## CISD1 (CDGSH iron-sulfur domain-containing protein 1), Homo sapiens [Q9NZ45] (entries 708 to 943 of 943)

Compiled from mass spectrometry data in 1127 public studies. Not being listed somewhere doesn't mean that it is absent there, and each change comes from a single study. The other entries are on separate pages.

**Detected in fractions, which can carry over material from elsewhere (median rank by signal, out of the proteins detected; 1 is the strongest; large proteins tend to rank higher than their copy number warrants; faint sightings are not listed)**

* MDA-MB-231 cells, membranes  #990 of 4300 (1 study)
* HEK293 cells, soluble fraction  #1000 of 4200 (1 study)
* SK-N-BE(2)-C cells, plasma membrane  #1200 of 4900 (1 study)
* PC-3 cells, membranes  #1100 of 4600 (1 study)
* glioblastoma cells, mitochondria-associated membranes  #1500 of 7500 (1 study)
* metastatic melanoma tissue, extracellular vesicles  #1400 of 6000 (1 study)
* LAPC-4 cells, extracellular vesicles  #1400 of 5600 (1 study)
* retina, lysis buffer extract  #1300 of 4400 (1 study)
* iPSC-derived cardiac fibroblast matrix, decellularized extracellular matrix  #1600 of 5700 (1 study)
* engineered vascular tissue, soluble extract  #2000 of 8100 (1 study)

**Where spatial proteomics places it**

* mitochondrion  U2OS cells, NCI-H1568 cells, NCI-H1975 cells, NCI-H2009 cells, NCI-H727 cells, Flp-In 293 cells, MRC-5 cells, fibroblasts, liver, HEK293 cells, SGBS adipocytes, THP-1 cells, iNeurons, iPSC-CMs, A549 cells

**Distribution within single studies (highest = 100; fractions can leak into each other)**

* LCC2 cells 100, MCF7 cells 99, BT-549 cells 91, SK-BR-3 cells 72, down to HCC1937 cells 54
* T47D cells 100, HCC38 cells 83, SUM149PT cells 64, HCC1419 cells 63, down to CAL-51 cells 40
* HCC2157 cells 100, SUM185PE cells 95, MDA-MB-231 cells 80, MDA-MB-468 cells 76, down to MDA-MB-453 cells 46
* hepatocytes 100, Kupffer cells 39, liver sinusoidal endothelial cells 7, hepatic stellate cells 6
* embryonic stem cells 100, embryoid bodies 98, foreskin fibroblasts 54
* embryonic stem cells 100, embryoid bodies 84, foreskin fibroblasts 55
* ECRF24 cells 100, Caki-2 cells 60, Caki-1 cells 24, ACHN cells 19, down to A-498 cells 15
* T47D cells 100, MDA-MB-415 cells 64, HCC1937 cells 43, MCF7 cells 35, down to BT-20 cells 6
* HL-60 cells 100, MM1 cells 70, HEL92.1.7 cells 61, RS4;11 cells 59, down to OCI-AML3 cells 19
* SK-MEL-1 cells 100, RPMI-7951 cells 60, A375 cells 45, SK-MEL-3 cells 41, down to SH-4 cells 26
* MN-60 cells 100, TANOUE cells 85, COG-LL-394h cells 82, ALL-PO cells 73, down to MOLT-17 cells 29
* KYSE-270 cells 100, TT cells 94, SU.86.86 cells 53, COR-L24 cells 45
* embryonic stem cells 100, 2102Ep cells 62
* Caco-2 cells membranes 100, SK-BR-3 cells membranes 87, PNT2 cells membranes 7
* fractions of trophectoderm stem cells: nanovesicles 100, whole 30
* Jurkat cells 100, HEK293T cells 68, SK-N-AS cells 59, CAL-33 cells 45
* adipocytes 100, stromal vascular fraction 35, white adipose tissue 34
* HepG2 cells 100, PLC/PRF/5 cells 82, HuH-6 cells 73, SNU-387 cells 66, down to Hep3B cells 8
* K562 cells 100, NCI-H2030 cells 56, NCI-H1975 cells 43, LPS141 cells 42, down to SK-MEL-2 cells 13
* AsPC-1 cells 100, SW1990 cells 51, PANC-1 cells 33, MIA PaCa-2 cells 21, down to HPAC cells 11
* HepG2 cells 100, PLC/PRF/5 cells 82, Huh-6 cells 73, Huh7 cells 65, down to Hep3B cells 8
* GIN8 cells 100, GIN28 cells 68, astrocytes 54, GIN31 cells 45
* GIN8 cells membranes 100, GIN28 cells membranes 74, astrocytes membranes 49, GIN31 cells membranes 39
* OVSAHO cells 100, CaOV3 cells 73, NIH:OVCAR-3 cells 51, ES-2 cells 49, down to KURAMOCHI cells 6
* K562 cells 100, MOLM-16 cells 84, NOMO-1 cells 12

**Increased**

* riboflavin-deficient vs 1 µM riboflavin medium, 144 h — human A375 melanoma cells — 1.8x (n=5)
* CR-1-31-B (10 nM, 36 h) vs DMSO — BRAF-inhibitor-resistant human A375R melanoma cells selected with PLX4032 — 1.7x (n=4)
* osteogenic induction for 14 days vs growth medium (day 0), mock control cells — human ASC/TERT1 adipose-derived mesenchymal stem cells carrying an empty vector — 3x (n=3)
* osteogenic induction for 14 days vs growth medium (day 0), control shRNA cells — human ASC/TERT1 adipose-derived mesenchymal stem cells carrying a control shRNA vector — 4.8x (n=3)
* HIV-1 and SARS-CoV-2 co-infection vs mock — primary human brain astrocytes cultured from healthy cortical tissue — 1.4x (n=3)
* adipogenic differentiation (14 days) vs undifferentiated — human bone marrow-derived mesenchymal stromal cells expanded in culture — 2.6x (n=5)
* 3D culture vs 2D culture — human C3A hepatocellular carcinoma cells — 3.1x (n=3)
* ancestral SARS-CoV-2 (7 days) vs not infected — human Calu-3 lung adenocarcinoma cells — 1.3x (n=3)
* alpha variant SARS-CoV-2 (7 days) vs not infected — human Calu-3 lung adenocarcinoma cells — 1.5x (n=3)
* cortical organoids (IDMA medium) vs undifferentiated iPSCs — 10-week cortical organoids differentiated from human induced pluripotent stem cells vs human induced pluripotent stem cells (UCLiOO017-A-1 line) — quantified only in IDMA organoid (n=3)
* cortical organoids (BrainPhys medium) vs undifferentiated iPSCs — 10-week cortical organoids differentiated from human induced pluripotent stem cells vs human induced pluripotent stem cells (UCLiOO017-A-1 line) — quantified only in BrainPhys organoid (n=3)
* FBL knockdown vs scrambled control, 96 h — cultured human cells — 1.4x (n=3)
* STM METTL3 inhibitor vs DMSO — cultured human cells — 1.6x (n=4)
* conversion into adipocyte-like cells vs non-converted fibroblasts — normal human dermal fibroblasts cultured in vitro — 2.2x (n=6)
* rosiglitazone vs solvent control — adipocytes differentiated in culture from stromal vascular fraction cells of human subcutaneous adipose tissue — 2.8x (n=7)
* HSV-1 infection 36 h vs 0 h — human gingival fibroblasts cultured in vitro — 1.7x (n=3)
* HSV-1 infection 48 h vs 0 h — human gingival fibroblasts cultured in vitro — 1.8x (n=3)
* HSV-1 infection 72 h vs 0 h — human gingival fibroblasts cultured in vitro — 1.9x (n=3)
* YRDC knockdown vs control knockdown, both in high threonine medium — human GSC456 glioblastoma stem cells — 1.5x (n=4)
* MRPS27 knockout vs wild type — human HEK293 cells — 2.5x (n=4)
* MRPS31 knockout vs wild type — human HEK293 cells — 1.8x (n=4)
* ATP5MG-tFT expression vs no fusion protein — human HEK293 Flp-In T-REx cells — 1.6x (n=4)
* hypoxia (1% O2, 1 week) vs normoxia (21% O2) — human HEK293 wild-type cells — 4.3x (n=3)
* doxycycline-induced wild-type SPG7 vs uninduced (DMSO) — human HEK cells with inducible His-tagged SPG7 — 1.6x (n=5)
* chronic heat stress 39 °C for 4 days vs 37 °C, wild type — human HEK293T cells — 1.7x (n=3)
* chronic heat stress 39 °C for 1 day vs 37 °C, Hsp90α knockout — human HEK293T cells — 1.8x (n=3)
* chronic heat stress 39 °C for 4 days vs 37 °C, Hsp90β knockout — human HEK293T cells — 1.5x (n=3)
* DMAC1 knockout vs wild type — human HEK293T cells — 2.1x (n=3)
* NDUFAF1 knockout vs wild type — human HEK293T cells — 1.8x (n=3)
* NDUFAF4 knockout vs wild type — human HEK293T cells — 1.8x (n=3)
* NDUFB10 knockout vs wild type — human HEK293T cells — 2.3x (n=3)
* MLN4924 vs DMSO in complete medium — human HEK293T cells — 1.5x (n=4)
* MG132 vs DMSO in cysteine-free medium — human HEK293T cells — 1.7x (n=4)
* MLN4924 vs DMSO in cysteine-free medium — human HEK293T cells — 2.6x (n=4)
* high-dose deoxynivalenol vs DMSO vehicle — differentiated human HepaRG hepatocyte-like cells — 1.7x (n=4)
* day 12 of HC3X differentiation vs day 0 undifferentiated — human induced pluripotent stem cells undergoing hepatogenic differentiation — 2.9x (n=4)
* day 20 of HC3X differentiation vs day 0 undifferentiated — human induced pluripotent stem cells undergoing hepatogenic differentiation — 5.2x (n=4)
* HNF4A SUMO consensus motif mutant (K365R, D367A) vs wild type, at day 9 — hepatic progenitor cells (day 9 of differentiation) derived from human embryonic stem cells — 1.7x (n=4)
* HCMV infection (72 h) vs mock, in wild-type cells — human HFF-1 foreskin fibroblasts — 1.9x (n=4)
* HCMV infection (72 h) vs mock, in ZAP knockout cells — human HFF-1 foreskin fibroblasts — 1.7x (n=4)
* venetoclax-azacitidine resistant subline vs parental — human HL-60 acute myeloid leukemia cells — 1.6x (n=4)
* sodium butyrate plus IL-5 (5 days) vs undifferentiated — human HL-60 clone 15 cells — 1.5x (n=4)
* formic acid vs water resuspension of the pellet — proteinase K-resistant amyloid-enriched pellet from human HT1197 bladder cancer cells — 6.3x (n=3)
* PHD2 and GSTP1 double knockout vs control — human HT29 colorectal cancer cells — 1.8x (n=3)
* PHLDA1 silencing vs control shRNA — human IMR-32 neuroblastoma cells stably transduced with shRNA lentivirus — 1.7x (n=5)
* replicative senescent vs proliferative — total lysate of human IMR90 lung fibroblasts — 1.5x (n=4)
* induced hepatocytes vs iPSCs, both control — induced hepatocytes differentiated from human iPSCs in culture vs human induced pluripotent stem cells — 1.7x (n=5)
* Ngn2-induced neurons (18 days) vs hiPSCs — human hiPSC-derived Ngn2-induced neurons vs human hiPSCs — 3.8x (n=2)
* 9 days of differentiation vs undifferentiated iPSCs — human iPSC-derived NGN2-induced glial-free excitatory neurons (igNeurons) differentiated from iPSCs — 3x (n=3)
* day 21 vs day 15 of differentiation — human iPSC-derived NGN2-induced glial-free excitatory neurons (igNeurons) differentiated from iPSCs — 1.7x (n=3)
* day 40 neurons vs undifferentiated iPSCs — human iPSC-derived NGN2-induced glial-free excitatory neurons (igNeurons) differentiated from iPSCs — 14x (n=3)
* day 14 of neuronal induction vs undifferentiated iPSCs — human iPSC-derived cells carrying doxycycline-inducible NGN2, cultured feeder-free — 1.9x (n=3)
* aneurysm tissue without thrombus vs control aorta — infrarenal abdominal aorta tissue from human adults — 1.7x (n=5)
* day 10 of neuronal differentiation vs undifferentiated iPSCs — human KOLF2.1J iPSCs differentiated into neurons in culture — 1.5x (n=5)
* day 14 of neuronal differentiation vs undifferentiated iPSCs — human KOLF2.1J iPSCs differentiated into neurons in culture — 1.9x (n=5)
* day 21 of neuronal differentiation vs undifferentiated iPSCs — human KOLF2.1J iPSCs differentiated into neurons in culture — 2.4x (n=5)
* day 28 of neuronal differentiation vs undifferentiated iPSCs — human KOLF2.1J iPSCs differentiated into neurons in culture — 2.8x (n=5)
* day 9 of differentiation vs day 0 iPSCs — human Ff-I01 iPSCs differentiated into hepatocyte-like cells in 2D culture — 2.1x (n=3)
* day 11 of differentiation vs day 0 iPSCs — human Ff-I01 iPSCs differentiated into hepatocyte-like cells in 2D culture — 2.9x (n=3)
* day 13 of differentiation vs day 0 iPSCs — human Ff-I01 iPSCs differentiated into hepatocyte-like cells in 2D culture — 4.2x (n=3)
* day 17 of differentiation vs day 0 iPSCs — human Ff-I01 iPSCs differentiated into hepatocyte-like cells in 2D culture — 6.1x (n=2)
* day 21 of differentiation vs day 0 iPSCs — human Ff-I01 iPSCs differentiated into hepatocyte-like cells in 2D culture — 5.4x (n=3)
* CTL019 CAR-T cells (3 days) vs no CAR-T cells, non-targeting control — human JeKo-1 mantle cell lymphoma cells with CRISPR activation — 2.3x (n=3)
* compound T (48 h) vs DMSO — human LNCaP cells — 1.8x (n=3)
* tamoxifen-resistant (TAMR) vs parental, both serum-starved and unstimulated — human MCF7 breast cancer cells — 1.9x (n=3)
* tamoxifen-resistant (TAMR) cells with 4-hydroxytamoxifen vs parental cells in normal medium — human MCF7 breast cancer cells — 1.6x (n=3)
* palbociclib (7 days) vs DMSO, in serum-containing medium — human MDA-MB-231 breast cancer cells — 1.7x (n=2)
* palbociclib (7 days) vs DMSO, serum-free medium for the last 24 h — human MDA-MB-231 breast cancer cells — 1.9x (n=3)
* CAF-induced MDSC vs immature dendritic cells — monocyte-derived myeloid cells from healthy human blood donors — 1.6x (n=3)
* PRLX-93936 (500 nM, 10 h) vs DMSO — human PANC-1 pancreatic cancer cells — 1.5x (n=3)
* 500 nM brequinar (7 days) vs DMSO — human PaTu-8902 pancreatic cancer cells — 1.5x (n=3)
* 5 uM brequinar (7 days) vs DMSO — human PaTu-8902 pancreatic cancer cells — 1.6x (n=3)
* 5 uM brequinar (24 h) vs DMSO — human PaTu-8988T pancreatic cancer cells — 1.7x (n=3)
* day 18 vs day 0 of neuronal induction, 2D culture — human ReNcell neural stem cells differentiated into neurons — 1.6x (n=2)
* day 8 vs day 0 of neuronal induction, 3D culture — human ReNcell neural stem cells differentiated into neurons — 1.7x (n=2)
* day 18 vs day 0 of neuronal induction, 3D culture — human ReNcell neural stem cells differentiated into neurons — 1.9x (n=2)
* differentiated vs undifferentiated, wild type — human SH-SY5Y neuroblastoma cells — 1.6x (n=3)
* retinoic acid in 10% FBS for 6 days vs undifferentiated — human SH-SY5Y neuroblastoma cells — 3.5x (n=3)
* retinoic acid then retinoic acid plus TPA in 10% FBS for 6 days vs undifferentiated — human SH-SY5Y neuroblastoma cells — 3.1x (n=3)
* retinoic acid then retinoic acid plus TPA in 3% FBS for 6 days vs undifferentiated — human SH-SY5Y neuroblastoma cells — 2.2x (n=3)
* differentiation for 10 days vs undifferentiated, wild type — human SH-SY5Y neuroblastoma cells — 1.8x (n=3)
* 3D culture vs 2D culture — human SK-HEP-1 hepatocellular carcinoma cells — 2.2x (n=4)
* oxaliplatin vs untreated, both with OGT knockdown — human SW620 colorectal cancer cells — 3.1x (n=3)
* SW620 vs SW480 cells — human SW620 colorectal adenocarcinoma cells vs human SW480 colorectal adenocarcinoma cells — 1.6x (n=3)
* chronic vs acute stimulation at day 8 — in vitro stimulated primary human T cells — 2.2x (n=3)
* Semliki Forest virus infection vs mock — human THP-1 cells — 2.4x (n=4)
* MVA infection (12 h) vs mock-infected (12 h) — PMA-differentiated human THP-1 macrophages — 1.4x (n=2)
* MVA infection with cytosine arabinoside (12 h) vs mock-infected (12 h) — PMA-differentiated human THP-1 macrophages — 1.3x (n=2)
* PMA-differentiated M0 macrophages vs undifferentiated THP-1 monocytes — PMA-differentiated human THP-1 macrophages vs human THP-1 cells — 2.6x (n=3)
* temozolomide for 3 days vs untreated — human U251 glioblastoma cells under continuous temozolomide treatment — 1.6x (n=5)
* temozolomide for 6 days vs untreated — human U251 glioblastoma cells under continuous temozolomide treatment — 2.7x (n=5)
* temozolomide for 10 days vs untreated — human U251 glioblastoma cells under continuous temozolomide treatment — 2.3x (n=5)
* temozolomide for 13 days vs untreated — human U251 glioblastoma cells under continuous temozolomide treatment — 1.7x (n=5)
* DON vs untreated — human U937 promonocytic cells — 1.5x (n=3)
* DON plus prostratin vs untreated — human U937 promonocytic cells — 1.4x (n=3)
* etoposide-resistant WERI-ETOR vs parental WERI-RB1 — human WERI-RB1 retinoblastoma cells — 1.7x (n=5)
* aging vs control — human WI-38 fibroblast cells — 2.2x

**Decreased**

* A922500 (DGAT1 inhibitor, 72 h) vs untreated — human A375 melanoma cells — 1.6x (n=3)
* BRAF inhibitor-resistant vs sensitive A375 cells — human A375 melanoma cells — 2.5x (n=3)
* BRAF-inhibitor-resistant A375R vs parental A375, both DMSO-treated — BRAF-inhibitor-resistant human A375R melanoma cells selected with PLX4032 vs human A375 melanoma cells — 1.9x (n=4)
* 3D culture vs 2D adherent culture, control shGFP cells — human A673 Ewing sarcoma cells — 1.5x (n=3)
* EBV infection (2 days) vs uninfected — primary B cells isolated from human peripheral blood and cultured — 1.4x (n=3)
* EBV infection (4 days) vs uninfected — primary B cells isolated from human peripheral blood and cultured — 2.7x (n=3)
* EBV infection (7 days) vs uninfected — primary B cells isolated from human peripheral blood and cultured — 2.6x (n=3)
* EBV infection (14 days) vs uninfected — primary B cells isolated from human peripheral blood and cultured — 2x (n=3)
* EBV infection (28 days) vs uninfected — primary B cells isolated from human peripheral blood and cultured — 2.3x (n=3)
* 24 h after induction vs uninduced, both DMSO vehicle — chromatin fraction of human BLaER1 cells — 1.6x (n=3)
* hESC-macrophage engraftment vs no macrophages, day 3 — engineered cardiac microtissues from human embryonic stem cell-derived cardiomyocytes and fibroblasts — 1.6x (n=7)
* development group (neonates and infants) vs children and adults — brain microvessels isolated from post-mortem human cortex — 1.5x (n=10)
* 96 h after BCR stimulation vs before stimulation — primary chronic lymphocytic leukemia B cells from peripheral blood of patients, cultured ex vivo — 2.3x (n=6)
* colon tumour vs non-tumour mucosa — extracellular vesicles isolated from the interstitium of human colon tissue — 1.9x (n=10)
* 1% O2 vs 20% O2 for 7 days — primary human coronary artery endothelial cells cultured for 7 days — 2.6x (n=5)
* STOML2 knockout vs wild type — mitochondria isolated from cultured human cells — 1.7x (n=3)
* embryoid bodies vs iPSCs — embryoid bodies differentiated from human hi12 iPSCs vs human hi12 induced pluripotent stem cells — 1.4x (n=3)
* USP18 knockout vs wild type, both treated with IFN — human HAP1 cells — 1.9x (n=3)
* IFNα2a vs untreated, in USP18 knockout — human HAP1 cells — 1.8x (n=3)
* auranofin vs untreated control — human HCT116 colorectal carcinoma cells — 2.7x (n=3)
* ATP5F1B knockout vs wild type — human HEK293 cells — 2x (n=3)
* HNF4A DNA-binding domain deletion vs wild type, at day 16 — immature hepatocytes (day 16 of differentiation) derived from human embryonic stem cells — 3.1x (n=4)
* ulcer edge vs paired non-involved tissue — ileal biopsies from patients with Crohn's disease — 1.6x (n=8)
* serum starvation (0.01% FBS, 1 day) vs complete medium — proliferative early-passage human IMR90 lung fibroblasts — 2x (n=3)
* day 8 vs day 0 of neuronal differentiation — H9 human embryonic stem cells differentiating into induced neurons by NGN2 induction — 1.4x (n=2)
* Crohn's disease vs healthy control — intestinal biopsies (ileum or colon) from newly diagnosed, treatment-naive patients and healthy controls — 1.6x (n=67)
* passage 0 vs day 17 of differentiation — human induced pluripotent stem cells differentiated into keratinocytes in culture — 3x (n=5)
* pitavastatin (24 h) vs DMSO, in BRAF-inhibitor resistant cells — human K029A melanoma cells — 1.3x (n=3)
* chronic BRAF-inhibitor resistant vs parental, both DMSO-treated — human K029A melanoma cells — 3.4x (n=3)
* MYLIP knockdown vs non-targeting control — lysosomes isolated by Lyso-IP from human K562 CRISPRi cells (total lysosomal extract) — 1.3x (n=3)
* ATP6V1E1 knockdown vs non-targeting control — lysosomes isolated by Lyso-IP from human K562 CRISPRi cells (total lysosomal extract) — 1.8x (n=3)
* diabetic kidney disease vs non-diseased kidney — formalin-fixed paraffin-embedded kidney explant tissue from humans — 1.6x (n=5)
* day 34 vs day 22 of differentiation — kidney organoids differentiated from human induced pluripotent stem cells — 2.5x (n=3)
* hepatocellular carcinoma tumor vs adjacent non-tumor tissue — liver tissue from patients with hepatocellular carcinoma — 1.5x (n=124)
* severe alcohol-related hepatitis vs healthy liver — RIPA-soluble protein fraction of human liver tissue — 1.7x (n=11)
* squamous cell carcinoma vs adenocarcinoma — primary non-small cell lung tumours from patients — 1.6x (n=24)
* co-culture with neural progenitor cells vs spheroids alone — human MCF-7 breast cancer cells FACS-sorted from 3D spheroids — 2.3x (n=4)
* wild-type COX4I1 cDNA vs empty vector — mitochondria isolated from COX4I1-knockout human MOLM-13 leukemia cells — 1.4x (n=3)
* pancreatic ductal adenocarcinoma vs normal — formalin-fixed paraffin-embedded pancreas tissue from people — 1.7x (n=9)
* PC3 prostate cancer cells vs benign RWPE-1 cells, both in MEM — human PC3 prostate cancer cells vs human RWPE-1 benign prostate epithelial cells — 2.1x (n=3)
* 48 h after enzymatic dissociation vs undissociated monolayer — human induced pluripotent stem cell-derived retinal pigment epithelium monolayers — 1.6x (n=3)
* heterozygous USP7 knockout vs wild type, undifferentiated — human SH-SY5Y neuroblastoma cells — 1.8x (n=3)
* semantic dementia vs non-demented controls — laser-microdissected grey matter of temporal cortex from human post-mortem brain — 1.8x (n=22)
* IFN-γ (24 h) vs untreated control at 24 h — human U-2 OS osteosarcoma cells — 1.6x (n=3)
* laminar shear stress vs static — human umbilical vein endothelial cells (HUVEC) cultured under flow or static conditions — 2.2x (n=4)
* oscillatory shear stress vs static — human umbilical vein endothelial cells (HUVEC) cultured under flow or static conditions — 2.6x (n=4)

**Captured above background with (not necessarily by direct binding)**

* FLAG-SPSB1 pull-down vs empty vector pull-down — anti-FLAG pull-downs from human 293FT cells — 8.1x (n=4)
* FLAG-PLIN5 pull-down vs FLAG-β-Gal pull-down — anti-FLAG pull-downs from human AC16 cardiomyocytes — quantified only in PLIN5 wt IP (n=3)
* 3xFLAG-AMBRA1 pull-down vs 3xFLAG alone — anti-FLAG pull-downs from human BT-12 atypical teratoid rhabdoid tumor cells — 2.7x (n=5)
* TXNDC15-GFP pull-down vs control IP — GFP pull-downs from human cultured epithelial cells — 9.3x (n=2)
* ADAR1 p150 EAA mutant bait vs GFP control bait, no interferon — tagged-bait pull-downs from human Flp-In T-REx 293 cells — 2.8x (n=3)
* ADAR1 p150 EAA mutant bait vs GFP control bait, interferon treated — tagged-bait pull-downs from human Flp-In T-REx 293 cells — 4.2x (n=3)
* wild-type envelope pull-down vs control pull-down — anti-FLAG pull-downs from human HaCaT keratinocytes expressing FLAG-tagged dengue virus envelope protein — 4.1x (n=3)
* TOM20-miniTurbo BioID vs CPT1A-miniTurbo BioID control — streptavidin pull-downs of biotinylated proteins from human HCT116 cells expressing endogenous miniTurbo fusions — 2.1x (n=2)
* Drp1 nanotrap D63 pull-down vs GFP-Trap control — anti-Drp1 nanotrap and GFP-Trap pull-downs from soluble lysates of human HEK293 cells — quantified only in D63 nanotrap (n=3)
* Drp1 nanotrap D7 pull-down vs GFP-Trap control — anti-Drp1 nanotrap and GFP-Trap pull-downs from soluble lysates of human HEK293 cells — quantified only in D7 nanotrap (n=3)
* FLAG-TOM20 pull-down vs control pull-down — anti-FLAG pull-downs of mitochondria from human HEK293 Flp-In T-REx cells — 6.6x (n=4)
* GFP-NRBP1 pull-down vs wild-type cells (no GFP), untreated — anti-GFP pull-downs from human HEK293 cells — 2.3x (n=5, technical repeats)
* inactive ARL5A (T30N) bait vs BioID2 alone — NeutrAvidin pull-downs of biotinylated proteins from human HEK293T cells expressing mitochondria-targeted BioID2 fusions — 4.7x (n=3)
* active ARL5B (Q70L) bait vs BioID2 alone — NeutrAvidin pull-downs of biotinylated proteins from human HEK293T cells expressing mitochondria-targeted BioID2 fusions — 4.7x (n=3)
* SFB-FAM134B pull-down vs SFB-empty pull-down, both with non-targeting siRNA — pull-downs of SFB-tagged proteins from human HEK293T cells — 2.5x (n=3)
* TOMM22-FLAG pull-down vs empty vector pull-down — anti-FLAG pull-downs from mitochondria of human HEK293T cells — 2.4x (n=4)
* TOMM22-FLAG pull-down vs empty vector pull-down, both after tBu-PhoX crosslinking — anti-FLAG pull-downs from mitochondria of human HEK293T cells — 64x (n=5)
* ER-tag anti-HA IP vs control-tag IP — human HEK293T cells expressing EMC3-mScarlet epitope-tag constructs — quantified only in ER IP (n=3)
* ATG7(2) pull-down vs empty vector pull-down — anti-FLAG pull-downs from human Huh7 cells — 2.2x (n=3)
* wild-type envelope pull-down vs control pull-down — anti-FLAG pull-downs from human Huh7 cells expressing FLAG-tagged dengue virus envelope protein — 12x (n=3)
* E273T envelope pull-down vs control pull-down — anti-FLAG pull-downs from human Huh7 cells expressing FLAG-tagged dengue virus envelope protein — 9.2x (n=3)
* PPP1CB-ALK pull-down vs empty vector pull-down — affinity purifications from immortalized normal human astrocytes — 3x (n=3)
* HA-FLAG-CCNF pull-down vs HA-FLAG-TBC1D7 pull-down — anti-HA pull-downs from human SH-SY5Y cells stably expressing HA-FLAG-tagged proteins — quantified only in CCNF bait (n=3)
* OB-b3 probe (1 µM) vs null probe (20 µM) — biotin-azide Neutravidin pull-downs of photo-crosslinked probe-labelled proteins from human SJSA-1 cells — quantified only in OB-b3 probe (n=4)
* OP-1 probe (10 µM) vs null probe (20 µM) — biotin-azide Neutravidin pull-downs of photo-crosslinked probe-labelled proteins from human SJSA-1 cells — quantified only in OP-1 probe (n=4)
* PP-2 probe (5 µM) vs null probe (20 µM) — biotin-azide Neutravidin pull-downs of photo-crosslinked probe-labelled proteins from human SJSA-1 cells — quantified only in PP-2 probe (n=4)
* GFP-VPS4a pull-down vs GFP control pull-down — anti-GFP pull-downs from human U2OS cells — 5.7x (n=3)
* APEX2-ULK1-K46I vs APEX2 alone, both tethered to mitochondria — APEX2 proximity-labelling streptavidin pull-downs from human U2OS Flp-In T-REx cells expressing mitochondria-anchored FRB-FIS1 — 4.4x (n=3)

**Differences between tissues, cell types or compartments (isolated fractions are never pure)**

* embryonal carcinoma cells vs foreskin fibroblasts — Homo sapiens — quantified only in EC cells (n=3)
* late vs early endosomes, infected without amphotericin B — Homo sapiens A549 cells — 1.6x lower (n=3)
* primary adipocytes vs stromal vascular fraction — Homo sapiens — 2.8x higher (n=7)
* density fraction 7 (mitochondria-enriched EVs) vs fraction 4 (endo-lysosomal-enriched EVs) — extracellular vesicles isolated by density gradient from postmortem brain tissue of individuals with Alzheimer's disease — 5.8x higher (n=8)
* density fraction 8 vs fraction 1 — extracellular vesicles isolated by density gradient from postmortem brain tissue of individuals with Alzheimer's disease — 9.6x higher (n=5)
* membrane/organelle fraction vs cytosol, resting cells — Homo sapiens CD4+ T cells — 2.7x higher (n=3)
* embryonic stem cells vs foreskin fibroblasts — Homo sapiens — quantified only in hESCs (n=3)
* foreskin fibroblasts vs H9 embryonic stem cells — Homo sapiens — 1.9x lower (n=3)
* foreskin fibroblasts vs HS980 embryonic stem cells — Homo sapiens — 1.8x lower (n=3)
* hepatic stellate cells vs hepatocytes — Homo sapiens — 13x lower (n=3)
* HepG2 cells vs PH5CH hepatocytes — Homo sapiens — 2.5x higher (n=3)
* 30,000 g pellet vs 10,000 g pellet — extracellular vesicles from conditioned medium of human Jurkat cells — 3.8x lower (n=3)
* 100,000 g pellet vs 10,000 g pellet — extracellular vesicles from conditioned medium of human Jurkat cells — 4.9x lower (n=3)
* KURAMOCHI vs OVSAHO cells — Homo sapiens — 11x lower (n=6)
* KURAMOCHI vs NIHOVCAR3 cells — Homo sapiens — 5.6x lower (n=6)
* KURAMOCHI vs CAOV3 cells — Homo sapiens — 7.5x lower (n=6)
* liver sinusoidal endothelial cells vs hepatocytes — Homo sapiens — 13x lower (n=3)
* hSYN1::dTomato+ neurons vs SOX2::EGFP+ progenitors at day 40 — Homo sapiens — 1.5x higher (n=3)
* islets vs exocrine tissue, non-pregnant — Homo sapiens — 1.9x higher (n=6)
* PC3 vs 22RV1 cells, both vehicle controls in full medium — Homo sapiens — 2x lower (n=2)
* SCC-25 cells vs HSC-6 cells — Homo sapiens — 3.3x higher (n=3)
* fibroblast-like synoviocytes vs mesenchymal stromal cells — Homo sapiens — 1.6x higher (n=5)
* extruded nanovesicles vs whole cell lysate — Homo sapiens trophectoderm stem cells — 2.8x higher (n=5)
* white matter vs cortex in control brain — laser-microdissected formalin-fixed post-mortem human brain tissue — 2.4x lower (n=3)

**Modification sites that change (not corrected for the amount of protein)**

* K104 acetylation (Q9NZ45): HDAC3 knockout with catalytically inactive HDAC3 vs wild type — human HAP1 cells — 1.4x lower (n=3)
* K37 acetylation (Q9NZ45): HDAC3 knockout with catalytically inactive HDAC3 vs wild type — human HAP1 cells — 1.3x lower (n=3)
* K55 ubiquitylation (GlyGly on lysine) (Q9NZ45): atrial fibrillation vs sinus rhythm — left atrial appendage tissue of patients undergoing cardiac valve surgery — 1.8x higher (n=3)
* K68 ubiquitylation (GlyGly on lysine) (Q9NZ45): atrial fibrillation vs sinus rhythm — left atrial appendage tissue of patients undergoing cardiac valve surgery — 4x higher (n=3)
* K79 acetylation (Q9NZ45): HDAC3 knockout with catalytically inactive HDAC3 vs wild type — human HAP1 cells — 1.6x lower (n=3)